PA4374 (Probable Resistance-Nodulation-Cell Division (RND) efflux membrane fusion protein), Pseudomonas aeruginosa [Q9HW28]

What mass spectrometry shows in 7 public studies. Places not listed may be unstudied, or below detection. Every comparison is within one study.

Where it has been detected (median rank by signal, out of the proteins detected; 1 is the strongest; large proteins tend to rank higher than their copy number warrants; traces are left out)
* cultured cells: no. 1700 of 3500 (6 studies, 1300 to 2600)
* cultured cells (Pseudomonas aeruginosa with Pseudomonas phage WCHPA-P1): no. 1800 of 3400 (1 study)
* cultured cells (Pseudomonas aeruginosa with Pseudomonas phage phiKZ): no. 1800 of 3300 (1 study)

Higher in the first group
* carbenicillin (4 h) vs untreated 4 h control — Pseudomonas aeruginosa clinical isolate LESB58 grown in cation-adjusted Mueller-Hinton broth — 3.3× (n=4)

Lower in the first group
* hydrogen peroxide (2 h) vs untreated 2 h control — Pseudomonas aeruginosa clinical isolate LESB58 grown in cation-adjusted Mueller-Hinton broth — 2.3× (n=4)